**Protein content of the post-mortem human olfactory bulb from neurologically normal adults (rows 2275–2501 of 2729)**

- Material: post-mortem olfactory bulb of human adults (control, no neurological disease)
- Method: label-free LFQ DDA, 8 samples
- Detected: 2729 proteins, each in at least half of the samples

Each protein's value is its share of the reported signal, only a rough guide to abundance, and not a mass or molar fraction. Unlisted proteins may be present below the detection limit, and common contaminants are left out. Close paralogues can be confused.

- HDHD5, Haloacid dehalogenase-like hydrolase domain-containing 5 | 9.8 ppm, seen in 7 of 8
- AIMP2, Aminoacyl tRNA synthase complex-interacting multifunctional protein 2 | 9.8 ppm, seen in 6 of 8
- UQCRH, Cytochrome b-c1 complex subunit 6, mitochondrial | 9.8 ppm, seen in 4 of 8
- CUL1, Cullin-1 | 9.8 ppm, seen in 7 of 8
- PPP2R5C, Serine/threonine-protein phosphatase 2A 56 kDa regulatory subunit gamma isoform | 9.8 ppm
- GUCY1A2, Guanylate cyclase soluble subunit alpha-2 | 9.8 ppm, seen in 7 of 8
- VWA1, von Willebrand factor A domain-containing protein 1 | 9.8 ppm, seen in 5 of 8
- PLSCR4, Phospholipid scramblase 4 | 9.7 ppm, seen in 4 of 8
- RANBP6, Ran-binding protein 6 | 9.7 ppm, seen in 6 of 8
- SYNE1, Nesprin-1 | 9.7 ppm, seen in 6 of 8
- MAGOHB, Protein mago nashi homolog 2 | 9.7 ppm, seen in 6 of 8
- AKT3, RAC-gamma serine/threonine-protein kinase | 9.7 ppm
- DMAC2L, ATP synthase subunit s, mitochondrial | 9.6 ppm, seen in 5 of 8
- PDE6D, Retinal rod rhodopsin-sensitive cGMP 3',5'-cyclic phosphodiesterase subunit delta | 9.6 ppm, seen in 5 of 8
- HIGD2A, HIG1 domain family member 2A, mitochondrial | 9.6 ppm, seen in 5 of 8
- CHMP6, Charged multivesicular body protein 6 | 9.6 ppm, seen in 5 of 8
- FBL, rRNA 2'-O-methyltransferase fibrillarin | 9.6 ppm, seen in 7 of 8
- UQCR10, Cytochrome b-c1 complex subunit 9 | 9.6 ppm, seen in 7 of 8
- ITCH, E3 ubiquitin-protein ligase Itchy homolog | 9.6 ppm
- TRAPPC9, Trafficking protein particle complex subunit 9 | 9.6 ppm, seen in 6 of 8
- ARHGAP44, Rho GTPase-activating protein 44 | 9.5 ppm, seen in 6 of 8
- TRIM47, E3 ubiquitin-protein ligase TRIM47 | 9.5 ppm, seen in 7 of 8
- PLCG1, 1-phosphatidylinositol 4,5-bisphosphate phosphodiesterase gamma-1 | 9.5 ppm, seen in 6 of 8
- GMDS, GDP-mannose 4,6 dehydratase | 9.5 ppm, seen in 7 of 8
- TXNDC12, Thioredoxin domain-containing protein 12 | 9.5 ppm
- TMEM65, Transmembrane protein 65 | 9.5 ppm, seen in 7 of 8
- SLC25A20, Mitochondrial carnitine/acylcarnitine carrier protein | 9.5 ppm, seen in 7 of 8
- SPECC1, Cytospin-B | 9.5 ppm, seen in 7 of 8
- SORT1, Sortilin | 9.4 ppm, seen in 7 of 8
- NIPSNAP3B, Protein NipSnap homolog 3B | 9.4 ppm, seen in 7 of 8
- ASAP1, Arf-GAP with SH3 domain, ANK repeat and PH domain-containing protein 1 | 9.4 ppm, seen in 6 of 8
- DHTKD1, 2-oxoadipate dehydrogenase complex component E1 | 9.4 ppm, seen in 6 of 8
- CD14, Monocyte differentiation antigen CD14 | 9.4 ppm, seen in 4 of 8
- LRRC59, Leucine-rich repeat-containing protein 59 | 9.4 ppm, seen in 7 of 8
- RPL3, Large ribosomal subunit protein uL3 | 9.4 ppm, seen in 6 of 8
- ARHGAP35, Rho GTPase-activating protein 35 | 9.4 ppm
- PDAP1, 28 kDa heat- and acid-stable phosphoprotein | 9.4 ppm, seen in 6 of 8
- DCX, Neuronal migration protein doublecortin | 9.4 ppm
- DYNLT1, Dynein light chain Tctex-type 1 | 9.3 ppm, seen in 7 of 8
- LRPAP1, Alpha-2-macroglobulin receptor-associated protein | 9.3 ppm, seen in 6 of 8
- SNX18, Sorting nexin-18 | 9.3 ppm, seen in 5 of 8
- ITPA, Inosine triphosphate pyrophosphatase | 9.3 ppm, seen in 5 of 8
- SF1, Splicing factor 1 | 9.2 ppm, seen in 5 of 8
- BTF3, Transcription factor BTF3 | 9.2 ppm, seen in 7 of 8
- CHN1, N-chimaerin | 9.2 ppm, seen in 6 of 8
- SRSF9, Serine/arginine-rich splicing factor 9 | 9.2 ppm, seen in 5 of 8
- RAE1, mRNA export factor RAE1 | 9.2 ppm, seen in 6 of 8
- HCFC1, Host cell factor 1 | 9.2 ppm, seen in 7 of 8
- ITGAM, Integrin alpha-M | 9.2 ppm, seen in 6 of 8
- POLDIP2, Polymerase delta-interacting protein 2 | 9.1 ppm, seen in 6 of 8
- ANLN, Anillin | 9.1 ppm, seen in 5 of 8
- PPIH, Peptidyl-prolyl cis-trans isomerase H | 9.1 ppm, seen in 7 of 8
- AMBP, Protein AMBP | 9.1 ppm, seen in 4 of 8
- MACROD2, ADP-ribose glycohydrolase MACROD2 | 9.1 ppm, seen in 6 of 8
- EDC4, Enhancer of mRNA-decapping protein 4 | 9.1 ppm, seen in 6 of 8
- RPL10A, Large ribosomal subunit protein uL1 | 9 ppm, seen in 4 of 8
- USP10, Ubiquitin carboxyl-terminal hydrolase 10 | 9 ppm, seen in 7 of 8
- NCOA7, Nuclear receptor coactivator 7 | 9 ppm, seen in 6 of 8
- ARHGAP26, Rho GTPase-activating protein 26 | 9 ppm
- ECPAS, Proteasome adapter and scaffold protein ECM29 | 9 ppm
- AMPD3, AMP deaminase 3 | 9 ppm
- CLSTN1, Calsyntenin-1 | 9 ppm, seen in 7 of 8
- AP3S1, AP-3 complex subunit sigma-1 | 9 ppm, seen in 5 of 8
- IQSEC3, IQ motif and SEC7 domain-containing protein 3 | 9 ppm, seen in 7 of 8
- PRKAA1, 5'-AMP-activated protein kinase catalytic subunit alpha-1 | 9 ppm
- VPS4B, Vacuolar protein sorting-associated protein 4B | 9 ppm, seen in 5 of 8
- EGFR, Epidermal growth factor receptor | 8.9 ppm, seen in 6 of 8
- NCSTN, Nicastrin | 8.9 ppm, seen in 7 of 8
- ALDH16A1, Aldehyde dehydrogenase family 16 member A1 | 8.9 ppm, seen in 5 of 8
- ADGRL3, Latrophilin-3 | 8.9 ppm, seen in 6 of 8
- SORBS3, Vinexin | 8.9 ppm, seen in 6 of 8
- IFIT5, Interferon-induced protein with tetratricopeptide repeats 5 | 8.9 ppm, seen in 6 of 8
- SH3KBP1, SH3 domain-containing kinase-binding protein 1 | 8.8 ppm, seen in 6 of 8
- CRBN, Protein cereblon | 8.8 ppm, seen in 6 of 8
- NOMO1/NOMO3/NOMO2, BOS complex subunit NOMO1 | 8.8 ppm, seen in 7 of 8
- GC, Vitamin D-binding protein | 8.7 ppm, seen in 4 of 8
- TRIP6, Thyroid receptor-interacting protein 6 | 8.7 ppm, seen in 6 of 8
- STK32C, Serine/threonine-protein kinase 32C | 8.7 ppm, seen in 5 of 8
- HLA-DRB1, HLA class II histocompatibility antigen, DRB1 beta chain | 8.7 ppm, seen in 5 of 8
- CIAPIN1, Anamorsin | 8.6 ppm, seen in 5 of 8
- UROD, Uroporphyrinogen decarboxylase | 8.6 ppm, seen in 5 of 8
- THRAP3, Thyroid hormone receptor-associated protein 3 | 8.6 ppm, seen in 4 of 8
- PRKAR1B, cAMP-dependent protein kinase type I-beta regulatory subunit | 8.5 ppm, seen in 5 of 8
- RP2, Protein XRP2 | 8.5 ppm, seen in 5 of 8
- LRP1, Prolow-density lipoprotein receptor-related protein 1 | 8.5 ppm, seen in 6 of 8
- SLC6A17, Sodium-dependent neutral amino acid transporter SLC6A17 | 8.5 ppm, seen in 6 of 8
- HECTD3, E3 ubiquitin-protein ligase HECTD3 | 8.4 ppm, seen in 7 of 8
- KIFAP3, Kinesin-associated protein 3 | 8.4 ppm
- ADAP1, Arf-GAP with dual PH domain-containing protein 1 | 8.4 ppm, seen in 4 of 8
- CIAO1, Probable cytosolic iron-sulfur protein assembly protein CIAO1 | 8.4 ppm, seen in 5 of 8
- JMJD7, Bifunctional peptidase and (3S)-lysyl hydroxylase JMJD7 | 8.4 ppm
- OGFRL1, Opioid growth factor receptor-like protein 1 | 8.3 ppm, seen in 6 of 8
- PCDH1, Protocadherin-1 | 8.3 ppm, seen in 4 of 8
- PPCS, Phosphopantothenate--cysteine ligase | 8.3 ppm, seen in 6 of 8
- COPG2, Coatomer subunit gamma-2 | 8.3 ppm, seen in 6 of 8
- DDRGK1, DDRGK domain-containing protein 1 | 8.3 ppm
- COMMD8, COMM domain-containing protein 8 | 8.3 ppm, seen in 7 of 8
- KGD4, Alpha-ketoglutarate dehydrogenase component 4 | 8.3 ppm, seen in 5 of 8
- USP46/USP12, Ubiquitin carboxyl-terminal hydrolase 46 | 8.3 ppm, seen in 7 of 8
- DLGAP4, Disks large-associated protein 4 | 8.3 ppm, seen in 6 of 8
- IFT27, Intraflagellar transport protein 27 homolog | 8.3 ppm, seen in 6 of 8
- ADSL, Adenylosuccinate lyase | 8.2 ppm, seen in 6 of 8
- MT-ND1, NADH-ubiquinone oxidoreductase chain 1 | 8.2 ppm, seen in 6 of 8
- FGF12/FGF14, Fibroblast growth factor 12 | 8.2 ppm, seen in 6 of 8
- PPIF, Peptidyl-prolyl cis-trans isomerase F, mitochondrial | 8.2 ppm, seen in 5 of 8
- SYNPR, Synaptoporin | 8.2 ppm, seen in 5 of 8
- MROH1, Maestro heat-like repeat-containing protein family member 1 | 8.2 ppm, seen in 7 of 8
- AHSG, Alpha-2-HS-glycoprotein | 8.2 ppm, seen in 5 of 8
- UBE3A, Ubiquitin-protein ligase E3A | 8.2 ppm, seen in 7 of 8
- NUP62, Nuclear pore glycoprotein p62 | 8.2 ppm, seen in 4 of 8
- SKIC2, Superkiller complex protein 2 | 8.1 ppm, seen in 7 of 8
- RBM25, RNA-binding protein 25 | 8.1 ppm, seen in 5 of 8
- VASP, Vasodilator-stimulated phosphoprotein | 8.1 ppm
- VPS36, Vacuolar protein-sorting-associated protein 36 | 8.1 ppm, seen in 7 of 8
- NUP93, Nuclear pore complex protein Nup93 | 8.1 ppm, seen in 7 of 8
- SARNP, SAP domain-containing ribonucleoprotein | 8.1 ppm, seen in 4 of 8
- PPP3CC, Serine/threonine-protein phosphatase 2B catalytic subunit gamma isoform | 8.1 ppm, seen in 6 of 8
- RPS14, Small ribosomal subunit protein uS11 | 8 ppm, seen in 4 of 8
- FBLN1, Fibulin-1 | 8 ppm, seen in 7 of 8
- HEXA, Beta-hexosaminidase subunit alpha | 8 ppm, seen in 7 of 8
- ARFIP2, Arfaptin-2 | 8 ppm, seen in 7 of 8
- TAB1, TGF-beta-activated kinase 1 and MAP3K7-binding protein 1 | 8 ppm, seen in 7 of 8
- KCMF1, E3 ubiquitin-protein ligase KCMF1 | 8 ppm, seen in 7 of 8
- PNPT1, Polyribonucleotide nucleotidyltransferase 1, mitochondrial | 8 ppm, seen in 6 of 8
- SERBP1, SERPINE1 mRNA-binding protein 1 | 8 ppm, seen in 6 of 8
- GCN1, Stalled ribosome sensor GCN1 | 7.9 ppm, seen in 7 of 8
- NMRAL1, NmrA-like family domain-containing protein 1 | 7.9 ppm, seen in 7 of 8
- SYT6, Synaptotagmin-6 | 7.9 ppm, seen in 5 of 8
- UQCRQ, Cytochrome b-c1 complex subunit 8 | 7.8 ppm, seen in 5 of 8
- TRAPPC6B, Trafficking protein particle complex subunit 6B | 7.8 ppm, seen in 7 of 8
- PCDH9, Protocadherin-9 | 7.8 ppm, seen in 7 of 8
- HERC4, Probable E3 ubiquitin-protein ligase HERC4 | 7.8 ppm, seen in 6 of 8
- RLBP1, Retinaldehyde-binding protein 1 | 7.8 ppm, seen in 4 of 8
- ARMC6, Armadillo repeat-containing protein 6 | 7.8 ppm, seen in 6 of 8
- WDR48, WD repeat-containing protein 48 | 7.8 ppm, seen in 5 of 8
- SNX17, Sorting nexin-17 | 7.7 ppm
- CBR4, 3-oxoacyl-[acyl-carrier-protein] reductase | 7.7 ppm, seen in 5 of 8
- NUP155, Nuclear pore complex protein Nup155 | 7.7 ppm, seen in 7 of 8
- PPAT, Amidophosphoribosyltransferase | 7.7 ppm, seen in 7 of 8
- BID, BH3-interacting domain death agonist | 7.7 ppm, seen in 7 of 8
- RPTOR, Regulatory-associated protein of mTOR | 7.6 ppm, seen in 6 of 8
- EIF3J, Eukaryotic translation initiation factor 3 subunit J | 7.6 ppm, seen in 5 of 8
- ATP2B1, Plasma membrane calcium-transporting ATPase 1 | 7.6 ppm, seen in 4 of 8
- STAMBP, STAM-binding protein | 7.6 ppm, seen in 6 of 8
- PCYT1A/PCYT1B, Choline-phosphate cytidylyltransferase A | 7.6 ppm, seen in 6 of 8
- ACBD7, Acyl-CoA-binding domain-containing protein 7 | 7.6 ppm, seen in 4 of 8
- CALCOCO1, Calcium-binding and coiled-coil domain-containing protein 1 | 7.6 ppm, seen in 6 of 8
- CLVS2, Clavesin-2 | 7.5 ppm, seen in 5 of 8
- CAMSAP2, Calmodulin-regulated spectrin-associated protein 2 | 7.5 ppm, seen in 7 of 8
- LSM2, U6 snRNA-associated Sm-like protein LSm2 | 7.5 ppm, seen in 5 of 8
- D2HGDH, D-2-hydroxyglutarate dehydrogenase, mitochondrial | 7.5 ppm, seen in 5 of 8
- TRIM9, E3 ubiquitin-protein ligase TRIM9 | 7.5 ppm, seen in 6 of 8
- TACO1, Translational activator of cytochrome c oxidase 1 | 7.5 ppm, seen in 5 of 8
- GGH, Gamma-glutamyl hydrolase | 7.4 ppm, seen in 6 of 8
- SRP9, Signal recognition particle 9 kDa protein | 7.4 ppm, seen in 4 of 8
- PTK2, Focal adhesion kinase 1 | 7.4 ppm, seen in 7 of 8
- KANK3, KN motif and ankyrin repeat domain-containing protein 3 | 7.4 ppm, seen in 7 of 8
- YTHDF3, YTH domain-containing family protein 3 | 7.4 ppm, seen in 5 of 8
- PDP1, [Pyruvate dehydrogenase [acetyl-transferring]]-phosphatase 1, mitochondrial | 7.4 ppm
- L2HGDH, L-2-hydroxyglutarate dehydrogenase, mitochondrial | 7.4 ppm
- HSDL1, Inactive hydroxysteroid dehydrogenase-like protein 1 | 7.3 ppm, seen in 6 of 8
- CTBP2, C-terminal-binding protein 2 | 7.3 ppm, seen in 6 of 8
- BOLA2, BolA-like protein 2 | 7.3 ppm, seen in 5 of 8
- AVL9, Late secretory pathway protein AVL9 homolog | 7.3 ppm, seen in 5 of 8
- FNTB, Protein farnesyltransferase subunit beta | 7.3 ppm, seen in 6 of 8
- RPL23, Large ribosomal subunit protein uL14 | 7.3 ppm, seen in 5 of 8
- VWF, von Willebrand factor | 7.3 ppm, seen in 5 of 8
- RAB39B, Ras-related protein Rab-39B | 7.3 ppm, seen in 7 of 8
- CHCHD2/CHCHD2P9, Coiled-coil-helix-coiled-coil-helix domain-containing protein 2 | 7.2 ppm, seen in 5 of 8
- PPP6R3, Serine/threonine-protein phosphatase 6 regulatory subunit 3 | 7.2 ppm, seen in 5 of 8
- HEXB, Beta-hexosaminidase subunit beta | 7.2 ppm, seen in 5 of 8
- TOR1AIP1, Torsin-1A-interacting protein 1 | 7.2 ppm
- PDCD5, Programmed cell death protein 5 | 7.2 ppm, seen in 4 of 8
- HDDC3, Guanosine-3',5'-bis(diphosphate) 3'-pyrophosphohydrolase MESH1 | 7.2 ppm, seen in 5 of 8
- HDDC2, 5'-deoxynucleotidase HDDC2 | 7.2 ppm, seen in 6 of 8
- EIF1AX/EIF1AY, Eukaryotic translation initiation factor 1A, X-chromosomal | 7.1 ppm, seen in 5 of 8
- ACY3, N-acyl-aromatic-L-amino acid amidohydrolase (carboxylate-forming) | 7.1 ppm, seen in 6 of 8
- GBA1, Lysosomal acid glucosylceramidase | 7.1 ppm, seen in 7 of 8
- DST, Dystonin | 7.1 ppm, seen in 5 of 8
- ZC3HAV1, Zinc finger CCCH-type antiviral protein 1 | 7.1 ppm, seen in 5 of 8
- CTSH, Pro-cathepsin H | 7.1 ppm, seen in 4 of 8
- TMEM30A, Cell cycle control protein 50A | 7 ppm, seen in 4 of 8
- RAD50, DNA repair protein RAD50 | 7 ppm, seen in 6 of 8
- SHPK, Sedoheptulokinase | 7 ppm, seen in 5 of 8
- CENPV, Centromere protein V | 7 ppm, seen in 4 of 8
- ASPSCR1, Tether containing UBX domain for GLUT4 | 7 ppm, seen in 7 of 8
- KLC4, Kinesin light chain 4 | 6.9 ppm, seen in 5 of 8
- ARHGAP5, Rho GTPase-activating protein 5 | 6.9 ppm
- CELF1, CUGBP Elav-like family member 1 | 6.9 ppm, seen in 6 of 8
- SPON1, Spondin-1 | 6.9 ppm, seen in 4 of 8
- FAM171A1, Protein FAM171A1 | 6.9 ppm, seen in 6 of 8
- GIPC1, PDZ domain-containing protein GIPC1 | 6.9 ppm, seen in 4 of 8
- LACTB2, Endoribonuclease LACTB2 | 6.8 ppm, seen in 7 of 8
- MAP3K5, Mitogen-activated protein kinase kinase kinase 5 | 6.8 ppm, seen in 7 of 8
- NUBP2, Cytosolic Fe-S cluster assembly factor NUBP2 | 6.8 ppm, seen in 5 of 8
- ARIH1, E3 ubiquitin-protein ligase ARIH1 | 6.8 ppm, seen in 6 of 8
- FLAD1, FAD synthase | 6.8 ppm
- MTOR, Serine/threonine-protein kinase mTOR | 6.7 ppm
- SRC, Proto-oncogene tyrosine-protein kinase Src | 6.7 ppm, seen in 6 of 8
- MADD, MAP kinase-activating death domain protein | 6.7 ppm, seen in 6 of 8
- FBXL16, F-box/LRR-repeat protein 16 | 6.7 ppm, seen in 6 of 8
- CPNE2, Copine-2 | 6.7 ppm, seen in 6 of 8
- PDPR, Pyruvate dehydrogenase phosphatase regulatory subunit, mitochondrial | 6.7 ppm, seen in 5 of 8
- ACBD3, Golgi resident protein GCP60 | 6.7 ppm, seen in 5 of 8
- CHMP7, Charged multivesicular body protein 7 | 6.7 ppm, seen in 6 of 8
- SQOR, Sulfide:quinone oxidoreductase, mitochondrial | 6.6 ppm, seen in 4 of 8
- LAMA4, Laminin subunit alpha-4 | 6.6 ppm, seen in 6 of 8
- PDCD4, Programmed cell death protein 4 | 6.6 ppm, seen in 5 of 8
- MYL6B, Myosin light chain 6B | 6.6 ppm, seen in 6 of 8
- ERLEC1, Endoplasmic reticulum lectin 1 | 6.6 ppm, seen in 6 of 8
- ANK1, Ankyrin-1 | 6.6 ppm, seen in 5 of 8
- NLGN3, Neuroligin-3 | 6.6 ppm, seen in 5 of 8
- VPS35L, VPS35 endosomal protein-sorting factor-like | 6.6 ppm, seen in 6 of 8
- ATAD1, Outer mitochondrial transmembrane helix translocase | 6.6 ppm, seen in 5 of 8
- PDE1A, Dual specificity calcium/calmodulin-dependent 3',5'-cyclic nucleotide phosphodiesterase 1A | 6.6 ppm, seen in 4 of 8
- LGALS9, Galectin-9 | 6.5 ppm, seen in 5 of 8
- LIMS1, LIM and senescent cell antigen-like-containing domain protein 1 | 6.5 ppm, seen in 4 of 8
- CASP3, Caspase-3 | 6.5 ppm, seen in 4 of 8
- ACACA, Acetyl-CoA carboxylase 1 | 6.5 ppm, seen in 5 of 8
- MLYCD, Malonyl-CoA decarboxylase, mitochondrial | 6.5 ppm, seen in 5 of 8
- RBM39, RNA-binding protein 39 | 6.5 ppm, seen in 7 of 8
- EXOG, Nuclease EXOG, mitochondrial | 6.5 ppm, seen in 6 of 8
- ELP1, Elongator complex protein 1 | 6.5 ppm, seen in 7 of 8
- PPP1R9A, Neurabin-1 | 6.4 ppm, seen in 5 of 8
- MON2, Protein MON2 homolog | 6.4 ppm
- PMPCB, Mitochondrial-processing peptidase subunit beta | 6.4 ppm, seen in 5 of 8
- PYCARD, Apoptosis-associated speck-like protein containing a CARD | 6.4 ppm, seen in 5 of 8